== Nuclear pore complex protein NUP205 (LOC100777616), Glycine max [K7KWK9] ==

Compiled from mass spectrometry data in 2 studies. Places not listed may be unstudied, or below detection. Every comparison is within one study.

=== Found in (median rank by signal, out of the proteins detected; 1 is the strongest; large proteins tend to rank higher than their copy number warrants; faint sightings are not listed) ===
  root: rank 3400 of 5500 (1 study)
  leaf: rank 5000 of 7200 (1 study)

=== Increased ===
  roots including hypocotyl of 4-day-old soybean seedlings, cultivar Enrei; flooding (2 days) vs non-flooded, in wild type: 1.7-fold (n=3)